Title: Mus musculus P01741 Ig heavy chain V region

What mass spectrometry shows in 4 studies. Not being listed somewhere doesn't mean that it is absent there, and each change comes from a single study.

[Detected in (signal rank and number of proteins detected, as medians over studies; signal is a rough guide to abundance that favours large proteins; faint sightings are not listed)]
blood plasma [rank 610 of 1100 (2 studies, 360 to 850)]

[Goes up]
C26 tumour-bearing cachexia vs PBS control, both vehicle-treated, in liver of adult male CD2F1 mice: 2× (n=4)

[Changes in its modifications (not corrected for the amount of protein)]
S17 phosphorylation (P01741): TrkC D240A;D242A knock-in vs wild type, in cortex of 4-6 week-old mice: 1.3× higher (n=4)